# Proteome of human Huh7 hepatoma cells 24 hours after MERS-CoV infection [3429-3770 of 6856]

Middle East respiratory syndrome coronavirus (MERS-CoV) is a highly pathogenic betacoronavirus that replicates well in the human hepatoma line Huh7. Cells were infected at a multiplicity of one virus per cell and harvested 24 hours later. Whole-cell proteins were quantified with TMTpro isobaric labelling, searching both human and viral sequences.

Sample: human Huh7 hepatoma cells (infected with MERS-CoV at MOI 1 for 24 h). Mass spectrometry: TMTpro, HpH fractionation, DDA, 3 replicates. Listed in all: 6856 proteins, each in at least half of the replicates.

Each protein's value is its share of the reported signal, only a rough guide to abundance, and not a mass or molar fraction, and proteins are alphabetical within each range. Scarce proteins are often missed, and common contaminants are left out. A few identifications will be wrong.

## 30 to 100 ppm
Gene name,Accession,Protein name
ABCB8,Q9NUT2,Mitochondrial potassium channel ATP-binding subunit
ABLIM1,O14639,Actin-binding LIM protein 1
ACADS,P16219,"Short-chain specific acyl-CoA dehydrogenase, mitochondrial"
ACAP2,Q15057,"Arf-GAP with coiled-coil, ANK repeat and PH domain-containing protein 2"
ADAM9,Q13443,Disintegrin and metalloproteinase domain-containing protein 9
AFF4,Q9UHB7,AF4/FMR2 family member 4
AJUBA,Q96IF1,LIM domain-containing protein ajuba
APLP2,Q06481,Amyloid beta precursor like protein 2
ARGLU1,Q9NWB6,Arginine and glutamate-rich protein 1
ARIH2,O95376,E3 ubiquitin-protein ligase ARIH2
ARL2,P36404,ADP-ribosylation factor-like protein 2
ARMH3,Q5T2E6,Armadillo-like helical domain-containing protein 3
ARRB1,P49407,Beta-arrestin-1
ASGR2,P07307,Asialoglycoprotein receptor 2
ATG5,Q9H1Y0,Autophagy protein 5
ATP2B4,P23634,Plasma membrane calcium-transporting ATPase 4
AURKB,Q96GD4,Aurora kinase B
AVL9,Q8NBF6,Late secretory pathway protein AVL9 homolog
B4GALT1,P15291,"Beta-1,4-galactosyltransferase 1"
BAG4,O95429,BAG family molecular chaperone regulator 4
BAIAP2,Q9UQB8,BAR/IMD domain-containing adapter protein 2
BRDT,Q58F21,Bromodomain testis-specific protein
BTF3L4,Q96K17,Transcription factor BTF3 homolog 4
BTN2A1,Q7KYR7,Butyrophilin subfamily 2 member A1
BUB1B,O60566,Mitotic checkpoint serine/threonine-protein kinase BUB1 beta
BUD13,Q9BRD0,BUD13 homolog
C8orf33,Q9H7E9,UPF0488 protein C8orf33
CAMSAP2,Q08AD1,Calmodulin-regulated spectrin-associated protein 2
CANT1,Q8WVQ1,Soluble calcium-activated nucleotidase 1
CAPN5,O15484,Calpain-5
CAPNS1,P04632,Calpain small subunit 1
CASC3,O15234,Protein CASC3
CASP7,P55210,Caspase-7
CCDC12,Q8WUD4,Coiled-coil domain-containing protein 12
CCDC22,O60826,Coiled-coil domain-containing protein 22
CCDC43,Q96MW1,Coiled-coil domain-containing protein 43
CCDC59,Q9P031,Thyroid transcription factor 1-associated protein 26
CD9,P21926,CD9 antigen
CDC16,Q13042,Cell division cycle protein 16 homolog
CDC42EP4,Q9H3Q1,Cdc42 effector protein 4
CDIPT,O14735,CDP-diacylglycerol--inositol 3-phosphatidyltransferase
CDK13,Q14004,Cyclin-dependent kinase 13
CDK6,Q00534,Cyclin-dependent kinase 6
CDK7,P50613,Cyclin-dependent kinase 7
CEP131,Q9UPN4,Centrosomal protein of 131 kDa
CEP192,Q8TEP8,Centrosomal protein of 192 kDa
CHMP2A,O43633,Charged multivesicular body protein 2a
CHMP5,Q9NZZ3,Charged multivesicular body protein 5
CIAO1,O76071,Probable cytosolic iron-sulfur protein assembly protein CIAO1
CKAP2,Q8WWK9,Cytoskeleton-associated protein 2
CLDN6,P56747,Claudin-6
CLN3,Q13286,Battenin
CLN5,O75503,Bis(monoacylglycero)phosphate synthase CLN5
CNOT4,O95628,CCR4-NOT transcription complex subunit 4
COA1,Q9GZY4,Cytochrome c oxidase assembly factor 1 homolog
COA6,Q5JTJ3,Cytochrome c oxidase assembly factor 6 homolog
COMMD2,Q86X83,COMM domain-containing protein 2
COQ8A,Q8NI60,"Atypical kinase COQ8A, mitochondrial"
COX15,Q7KZN9,Heme A synthase COX15
COX18,Q8N8Q8,"Cytochrome c oxidase assembly protein COX18, mitochondrial"
CPPED1,Q9BRF8,Serine/threonine-protein phosphatase CPPED1
CSTF2,P33240,Cleavage stimulation factor subunit 2
CTDP1,Q9Y5B0,RNA polymerase II subunit A C-terminal domain phosphatase
CTDSPL2,Q05D32,CTD small phosphatase-like protein 2
CTNNAL1,Q9UBT7,Alpha-catulin
CUX1,P39880,Homeobox protein cut-like 1
CYBC1,Q9BQA9,Cytochrome b-245 chaperone 1
DAGLB,Q8NCG7,Diacylglycerol lipase-beta
DCAF7,P61962,DDB1- and CUL4-associated factor 7
DCUN1D4,Q92564,DCN1-like protein 4
DDX31,Q9H8H2,ATP-dependent DNA helicase DDX31
DENND4A,Q7Z401,C-myc promoter-binding protein
DERL1,Q9BUN8,Derlin-1
DFFA,O00273,DNA fragmentation factor subunit alpha
DHRS3,O75911,Short-chain dehydrogenase/reductase 3
DLGAP4,Q9Y2H0,Disks large-associated protein 4
DNPEP,Q9ULA0,Aspartyl aminopeptidase
DUSP12,Q9UNI6,Dual specificity protein phosphatase 12
EIF4E2,O60573,Eukaryotic translation initiation factor 4E type 2
EMC4,Q5J8M3,ER membrane protein complex subunit 4
ENOPH1,Q9UHY7,Enolase-phosphatase E1
ERBIN,Q96RT1,Erbin
ERCC3,P19447,General transcription and DNA repair factor IIH helicase/translocase subunit XPB
ERCC6L,Q2NKX8,DNA excision repair protein ERCC-6-like
ESD,P10768,S-formylglutathione hydrolase
EXD2,Q9NVH0,Exonuclease 3'-5' domain-containing protein 2
EZH2,Q15910,Histone-lysine N-methyltransferase EZH2
FABP3,P05413,"Fatty acid-binding protein, heart"
FAM118B,Q9BPY3,Protein FAM118B
FAM136A,Q96C01,Protein FAM136A
FAM83H,Q6ZRV2,Protein FAM83H
FBLIM1,Q8WUP2,Filamin-binding LIM protein 1
FGL1,Q08830,Fibrinogen-like protein 1
FKBP14,Q9NWM8,Peptidyl-prolyl cis-trans isomerase FKBP14
FKBP1A,P62942,Peptidyl-prolyl cis-trans isomerase FKBP1A
FMC1,Q96HJ9,Protein FMC1 homolog
FNBP1L,Q5T0N5,Formin-binding protein 1-like
FNBP4,Q8N3X1,Formin-binding protein 4
FRAS1,Q86XX4,Extracellular matrix organizing protein FRAS1
GALK2,Q01415,N-acetylgalactosamine kinase
GBA2,Q9HCG7,Non-lysosomal glucosylceramidase
GJA1,P17302,Gap junction alpha-1 protein
GNAI2,P04899,Guanine nucleotide-binding protein G(i) subunit alpha-2
GNAQ,P50148,Guanine nucleotide-binding protein G(q) subunit alpha
GNB1,P62873,Guanine nucleotide-binding protein G(I)/G(S)/G(T) subunit beta-1
GOLGA1,Q92805,Golgin subfamily A member 1
GOLM2,Q6P4E1,Protein GOLM2
GPD1L,Q8N335,Glycerol-3-phosphate dehydrogenase 1-like protein
GSE1,Q14687,Genetic suppressor element 1
GSTCD,Q8NEC7,Glutathione S-transferase C-terminal domain-containing protein
GSTM2,P28161,Glutathione S-transferase Mu 2
GTF2E1,P29083,General transcription factor IIE subunit 1
HAUS6,Q7Z4H7,HAUS augmin-like complex subunit 6
HELZ,P42694,Probable helicase with zinc finger domain
HIC2,Q96JB3,Hypermethylated in cancer 2 protein
HIP1,O00291,Huntingtin-interacting protein 1
HPRT1,P00492,Hypoxanthine-guanine phosphoribosyltransferase
HSD11B2,P80365,11-beta-hydroxysteroid dehydrogenase type 2
IBA57,Q5T440,"Iron-sulfur cluster assembly factor IBA57, mitochondrial"
INTS10,Q9NVR2,Integrator complex subunit 10
INTS15,Q96N11,Integrator complex subunit 15
INTS8,Q75QN2,Integrator complex subunit 8
JAK1,P23458,Tyrosine-protein kinase JAK1
JPT1,Q9UK76,Jupiter microtubule associated homolog 1
KDELR2,P33947,ER lumen protein-retaining receptor 2
KIDINS220,Q9ULH0,Kinase D-interacting substrate of 220 kDa
KIF3B,O15066,Kinesin-like protein KIF3B
KPNA3,O00505,Importin subunit alpha-4
LDLR,P01130,Low-density lipoprotein receptor
LEO1,Q8WVC0,RNA polymerase-associated protein LEO1
LGALS8,O00214,Galectin-8
LMBRD1,Q9NUN5,Lysosomal cobalamin transport escort protein LMBD1
LNPK,Q9C0E8,Endoplasmic reticulum junction formation protein lunapark
LRRC1,Q9BTT6,Leucine-rich repeat-containing protein 1
LSM2,Q9Y333,U6 snRNA-associated Sm-like protein LSm2
LSM8,O95777,U6 snRNA-associated Sm-like protein LSm8
LYN,P07948,Tyrosine-protein kinase Lyn
LYPLA1,O75608,Acyl-protein thioesterase 1
M6PR,P20645,Cation-dependent mannose-6-phosphate receptor
MAEA,Q7L5Y9,E3 ubiquitin-protein transferase MAEA
MAN1A2,O60476,"Mannosyl-oligosaccharide 1,2-alpha-mannosidase IB"
MAP2K6,P52564,Dual specificity mitogen-activated protein kinase kinase 6
MAP2K7,O14733,Dual specificity mitogen-activated protein kinase kinase 7
MAP4K4,O95819,Mitogen-activated protein kinase kinase kinase kinase 4
MAP7D1,Q3KQU3,MAP7 domain-containing protein 1
MAP7D2,Q96T17,MAP7 domain-containing protein 2
MCEE,Q96PE7,"Methylmalonyl-CoA epimerase, mitochondrial"
MECP2,P51608,Methyl-CpG-binding protein 2
MECR,Q9BV79,"Enoyl-[acyl-carrier-protein] reductase, mitochondrial"
MEN1,O00255,Menin
METAP1D,Q6UB28,"Methionine aminopeptidase 1D, mitochondrial"
MFF,Q9GZY8,Mitochondrial fission factor
MKRN2,Q9H000,E3 ubiquitin-protein ligase makorin-2
MMGT1,Q8N4V1,ER membrane protein complex subunit 5
MOB1B,Q7L9L4,MOB kinase activator 1B
MPRIP,Q6WCQ1,Myosin phosphatase Rho-interacting protein
MPV17,P39210,Mitochondrial inner membrane protein Mpv17
MRI1,Q9BV20,Methylthioribose-1-phosphate isomerase
MRPL14,Q6P1L8,Large ribosomal subunit protein uL14m
MRPL21,Q7Z2W9,Large ribosomal subunit protein bL21m
MRPS14,O60783,Small ribosomal subunit protein uS14m
MRPS18A,Q9NVS2,Large ribosomal subunit protein mL66
MSTO1,Q9BUK6,Protein misato homolog 1
MTG1,Q9BT17,Mitochondrial ribosome-associated GTPase 1
MTG2,Q9H4K7,Mitochondrial ribosome-associated GTPase 2
MTIF3,Q9H2K0,"Translation initiation factor IF-3, mitochondrial"
MTPN,P58546,Myotrophin
MYLK,Q15746,"Myosin light chain kinase, smooth muscle"
NAA35,Q5VZE5,"N-alpha-acetyltransferase 35, NatC auxiliary subunit"
NAGPA,Q9UK23,N-acetylglucosamine-1-phosphodiester alpha-N-acetylglucosaminidase
NCAPD3,P42695,Condensin-2 complex subunit D3
NCBP2,P52298,Nuclear cap-binding protein subunit 2
NCK1,P16333,SH2/SH3 adapter protein NCK1
NCOA2,Q15596,Nuclear receptor coactivator 2
NDUFAF3,Q9BU61,NADH dehydrogenase [ubiquinone] 1 alpha subcomplex assembly factor 3
NDUFB9,Q9Y6M9,NADH dehydrogenase [ubiquinone] 1 beta subcomplex subunit 9
NFRKB,Q6P4R8,Nuclear factor related to kappa-B-binding protein
NFYC,Q13952,Nuclear transcription factor Y subunit gamma
NGLY1,Q96IV0,Peptide-N(4)-(N-acetyl-beta-glucosaminyl)asparagine amidase
NME4,O00746,"Nucleoside diphosphate kinase, mitochondrial"
NOVA2,Q9UNW9,RNA-binding protein Nova-2
NPC2,P61916,NPC intracellular cholesterol transporter 2
NPM3,O75607,Nucleoplasmin-3
NR3C1,P04150,Glucocorticoid receptor
NRM,Q8IXM6,Nurim
NSRP1,Q9H0G5,Nuclear speckle splicing regulatory protein 1
NT5DC3,Q86UY8,5'-nucleotidase domain-containing protein 3
NUP42,O15504,Nucleoporin NUP42
OTUD7B,Q6GQQ9,OTU domain-containing protein 7B
OTULIN,Q96BN8,Ubiquitin thioesterase otulin
OXSM,Q9NWU1,"3-oxoacyl-[acyl-carrier-protein] synthase, mitochondrial"
P3H3,Q8IVL6,Prolyl 3-hydroxylase 3
PAFAH1B2,P68402,Platelet-activating factor acetylhydrolase IB subunit alpha2
PAFAH2,Q99487,"Platelet-activating factor acetylhydrolase 2, cytoplasmic"
PANK4,Q9NVE7,4'-phosphopantetheine phosphatase
PAWR,Q96IZ0,PRKC apoptosis WT1 regulator protein
PDCD10,Q9BUL8,Programmed cell death protein 10
PDPK1,O15530,3-phosphoinositide-dependent protein kinase 1
PEX11B,O96011,Peroxisomal membrane protein 11B
PEX16,Q9Y5Y5,Peroxisomal membrane protein PEX16
PFDN5,Q99471,Prefoldin subunit 5
PFDN6,O15212,Prefoldin subunit 6
PFKFB4,Q16877,"6-phosphofructo-2-kinase/fructose-2,6-bisphosphatase 4"
PGGT1B,P53609,Geranylgeranyl transferase type-1 subunit beta
PHAX,Q9H814,Phosphorylated adapter RNA export protein
PHKG2,P15735,"Phosphorylase b kinase gamma catalytic chain, liver/testis isoform"
PKP4,Q99569,Plakophilin-4
PLA2G7,Q13093,Platelet-activating factor acetylhydrolase
PLCB1,Q9NQ66,"1-phosphatidylinositol 4,5-bisphosphate phosphodiesterase beta-1"
PLK1,P53350,Serine/threonine-protein kinase PLK1
POLG,P54098,DNA polymerase subunit gamma-1
POLR1D,P0DPB6,DNA-directed RNA polymerases I and III subunit RPAC2
POLR2G,P62487,DNA-directed RNA polymerase II subunit RPB7
POLR3C,Q9BUI4,DNA-directed RNA polymerase III subunit RPC3
POM121,Q96HA1,Nuclear envelope pore membrane protein POM 121
PPHLN1,Q8NEY8,Periphilin-1
PPIL3,Q9H2H8,Peptidyl-prolyl cis-trans isomerase-like 3
PPM1F,P49593,Protein phosphatase 1F
PPME1,Q9Y570,Protein phosphatase methylesterase 1
PPP1R2,P41236,Protein phosphatase inhibitor 2
PPP2R5D,Q14738,Serine/threonine-protein phosphatase 2A 56 kDa regulatory subunit delta isoform
PRKD1,Q15139,Serine/threonine-protein kinase D1
PRKD2,Q9BZL6,Serine/threonine-protein kinase D2
PRMT3,O60678,Protein arginine N-methyltransferase 3
PRORP,O15091,Mitochondrial ribonuclease P catalytic subunit
PRP4K,Q13523,Serine/threonine-protein kinase PRP4 homolog
PTGR2,Q8N8N7,Prostaglandin reductase 2
PTK2,Q05397,Focal adhesion kinase 1
PXMP2,Q9NR77,Peroxisomal membrane protein 2
RAB34,Q9BZG1,Ras-related protein Rab-34
RABGGTA,Q92696,Geranylgeranyl transferase type-2 subunit alpha
RAD1,O60671,Cell cycle checkpoint protein RAD1
RAP1GDS1,P52306,Rap1 GTPase-GDP dissociation stimulator 1
RBM47,A0AV96,RNA-binding protein 47
RCOR1,Q9UKL0,REST corepressor 1
RECQL5,O94762,ATP-dependent DNA helicase Q5
REEP4,Q9H6H4,Receptor expression-enhancing protein 4
RELCH,Q9P260,RAB11-binding protein RELCH
RNF114,Q9Y508,E3 ubiquitin-protein ligase RNF114
RNF214,Q8ND24,RING finger protein 214
RNGTT,O60942,mRNA-capping enzyme
ROBO1,Q9Y6N7,Roundabout homolog 1
RPLP1,P05386,Large ribosomal subunit protein P1
RPS26,P62854,Small ribosomal subunit protein eS26
RPS27L,Q71UM5,Ribosomal protein eS27-like
RRP36,Q96EU6,Ribosomal RNA processing protein 36 homolog
RSBN1,Q5VWQ0,Lysine-specific demethylase 9
RSU1,Q15404,Ras suppressor protein 1
RTCA,O00442,RNA 3'-terminal phosphate cyclase
RTKN,Q9BST9,Rhotekin
S100A4,P26447,Protein S100-A4
SAMHD1,Q9Y3Z3,Deoxynucleoside triphosphate triphosphohydrolase SAMHD1
SCML2,Q9UQR0,Sex comb on midleg-like protein 2
SDCBP,O00560,Syntenin-1
SEPTIN6,Q14141,Septin-6
SF3B4,Q15427,Splicing factor 3B subunit 4
SFXN2,Q96NB2,Sideroflexin-2
SH3GLB1,Q9Y371,Endophilin-B1
SHMT1,P34896,"Serine hydroxymethyltransferase, cytosolic"
SIL1,Q9H173,Nucleotide exchange factor SIL1
SIPA1L3,O60292,Signal-induced proliferation-associated 1-like protein 3
SLAIN2,Q9P270,SLAIN motif-containing protein 2
SLC25A22,Q9H936,Mitochondrial glutamate carrier 1
SLC27A2,O14975,Long-chain fatty acid transport protein 2
SLC30A1,Q9Y6M5,Proton-coupled zinc antiporter SLC30A1
SLC30A9,Q6PML9,"Proton-coupled zinc antiporter SLC30A9, mitochondrial"
SLMAP,Q14BN4,Sarcolemmal membrane-associated protein
SMAP2,Q8WU79,Stromal membrane-associated protein 2
SMG5,Q9UPR3,Nonsense-mediated mRNA decay factor SMG5
SMIM12,Q96EX1,Small integral membrane protein 12
SMIM20,Q8N5G0,Small integral membrane protein 20
SNRPF,P62306,Small nuclear ribonucleoprotein F
SNX12,Q9UMY4,Sorting nexin-12
SNX7,Q9UNH6,Sorting nexin-7
SNX9,Q9Y5X1,Sorting nexin-9
SORBS1,Q9BX66,Sorbin and SH3 domain-containing protein 1
SPATS2,Q86XZ4,Spermatogenesis-associated serine-rich protein 2
SRBD1,Q8N5C6,S1 RNA-binding domain-containing protein 1
SREBF2,Q12772,Sterol regulatory element-binding protein 2
SSR3,Q9UNL2,Translocon-associated protein subunit gamma
SSU72,Q9NP77,RNA polymerase II subunit A C-terminal domain phosphatase SSU72
STX4,Q12846,Syntaxin-4
SWAP70,Q9UH65,Switch-associated protein 70
TAOK2,Q9UL54,Serine/threonine-protein kinase TAO2
TBC1D13,Q9NVG8,TBC1 domain family member 13
TCEA3,O75764,Transcription elongation factor A protein 3
TFCP2,Q12800,Alpha-globin transcription factor CP2
TIMM17B,O60830,Mitochondrial import inner membrane translocase subunit Tim17-B
TIMM21,Q9BVV7,Mitochondrial import inner membrane translocase subunit Tim21
TLE1,Q04724,Transducin-like enhancer protein 1
TMED1,Q13445,Transmembrane emp24 domain-containing protein 1
TMEM230,Q96A57,Transmembrane protein 230
TMEM237,Q96Q45,Transmembrane protein 237
TMEM63A,O94886,Mechanosensitive cation channel TMEM63A
TMEM70,Q9BUB7,"Transmembrane protein 70, mitochondrial"
TNFAIP2,Q03169,Tumor necrosis factor alpha-induced protein 2
TNPO2,O14787,Transportin-2
TOP3A,Q13472,DNA topoisomerase 3-alpha
TOPBP1,Q92547,DNA topoisomerase 2-binding protein 1
TOR1A,O14656,Torsin-1A
TOX4,O94842,TOX high mobility group box family member 4
TP53RK,Q96S44,EKC/KEOPS complex subunit TP53RK
TPMT,P51580,Thiopurine S-methyltransferase
TRAM2,Q15035,Translocating chain-associated membrane protein 2
TRMT61A,Q96FX7,tRNA (adenine(58)-N(1))-methyltransferase catalytic subunit TRMT61A
TSNAX,Q99598,Translin-associated protein X
TSPO,P30536,Translocator protein
TTC4,O95801,Tetratricopeptide repeat protein 4
TTI1,O43156,TELO2-interacting protein 1 homolog
TTI2,Q6NXR4,TELO2-interacting protein 2
TWNK,Q96RR1,Twinkle mtDNA helicase
UBE2L6,O14933,Ubiquitin/ISG15-conjugating enzyme E2 L6
UBE2T,Q9NPD8,Ubiquitin-conjugating enzyme E2 T
UBL4A,P11441,Ubiquitin-like protein 4A
UBN2,Q6ZU65,Ubinuclein-2
UBQLN1,Q9UMX0,Ubiquilin-1
UBQLN2,Q9UHD9,Ubiquilin-2
UBR2,Q8IWV8,E3 ubiquitin-protein ligase UBR2
UFC1,Q9Y3C8,Ubiquitin-fold modifier-conjugating enzyme 1
UFM1,P61960,Ubiquitin-fold modifier 1
UNG,P13051,Uracil-DNA glycosylase
UQCC1,Q9NVA1,Ubiquinol-cytochrome c reductase complex assembly factor 1
UQCRH,P07919,"Cytochrome b-c1 complex subunit 6, mitochondrial"
UTP25,Q68CQ4,U3 small nucleolar RNA-associated protein 25 homolog
VAMP7,P51809,Vesicle-associated membrane protein 7
VKORC1L1,Q8N0U8,Vitamin K epoxide reductase complex subunit 1-like protein 1
VPS11,Q9H270,Vacuolar protein sorting-associated protein 11 homolog
VPS25,Q9BRG1,Vacuolar protein-sorting-associated protein 25
VPS33B,Q9H267,Vacuolar protein sorting-associated protein 33B
WAC,Q9BTA9,WW domain-containing adapter protein with coiled-coil
WASH2P,Q6VEQ5,WAS protein family homolog 2
WDR62,O43379,WD repeat-containing protein 62
WIPF2,Q8TF74,WAS/WASL-interacting protein family member 2
XRN1,Q8IZH2,5'-3' exoribonuclease 1
XXYLT1,Q8NBI6,Xyloside xylosyltransferase 1
YAP1,P46937,Transcriptional coactivator YAP1
YES1,P07947,Tyrosine-protein kinase Yes
YOD1,Q5VVQ6,Ubiquitin thioesterase OTU1
ZMYM2,Q9UBW7,Zinc finger MYM-type protein 2
ZNF451,Q9Y4E5,E3 SUMO-protein ligase ZNF451
ZNF644,Q9H582,Zinc finger protein 644
ZZEF1,O43149,Zinc finger ZZ-type and EF-hand domain-containing protein 1